# BioID proximity partners of an RE mutant of CBL in unstimulated human cells

This experiment maps the proteins near a mutant form of the E3 ubiquitin ligase CBL, labelled RE, from a study of how mutations in CBL's tyrosine kinase-binding domain affect its function. The mutant was fused to a promiscuous biotin ligase. Proteins biotinylated in living cells were pulled down with streptavidin and compared with pull-downs from cells expressing a FLAG-tagged biotin ligase control. No EGF was added.

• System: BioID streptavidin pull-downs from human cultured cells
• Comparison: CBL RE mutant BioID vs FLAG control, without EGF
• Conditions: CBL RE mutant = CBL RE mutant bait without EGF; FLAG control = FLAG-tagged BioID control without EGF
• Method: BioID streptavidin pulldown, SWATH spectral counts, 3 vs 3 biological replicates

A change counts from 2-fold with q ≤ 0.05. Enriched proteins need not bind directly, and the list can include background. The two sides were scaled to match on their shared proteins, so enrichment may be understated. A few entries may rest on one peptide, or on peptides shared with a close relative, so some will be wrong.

Of 1959 proteins tested, 2 were enriched.

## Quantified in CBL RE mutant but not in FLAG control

| Gene | Name | Replicates detected |
| --- | --- | --- |
| CBL | E3 ubiquitin-protein ligase CBL | 3/3 |
| CD2AP | CD2-associated protein | 3/3 |

Besides the CBL bait, enriched proteins include CD2AP and AHNAK2. CD2AP is an established CBL-binding adaptor that acts in receptor endocytosis, so it is a plausible partner whose proximity this mutation does not abolish. AHNAK2 is a giant protein, and spectral counting tends to inflate signals from proteins of that size.